== grcA (Autonomous glycyl radical cofactor), Citrobacter rodentium [D2TU35] ==

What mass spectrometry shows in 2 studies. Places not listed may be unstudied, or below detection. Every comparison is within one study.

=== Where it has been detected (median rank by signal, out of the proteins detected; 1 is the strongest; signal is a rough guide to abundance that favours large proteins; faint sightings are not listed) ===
colon epithelium (Mus musculus with Citrobacter rodentium) [rank 4400 of 6300 (1 study)]

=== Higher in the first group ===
wild-type C. rodentium-attached cells (6 dpi) vs uninfected, in EpCAM+ colonic epithelial cells sorted from distal colon of C57BL/6 mice: 27× (n=3)
CRM12 C. rodentium-attached cells (6 dpi) vs uninfected, in EpCAM+ colonic epithelial cells sorted from distal colon of C57BL/6 mice: 8.5× (n=3)
C. rodentium-attached vs non-attached cells, wild-type infection at 6 dpi, in EpCAM+ colonic epithelial cells sorted from distal colon of C57BL/6 mice: 10× (n=3)
C. rodentium-attached vs non-attached cells, CRM12 infection at 6 dpi, in EpCAM+ colonic epithelial cells sorted from distal colon of C57BL/6 mice: 4.7× (n=3)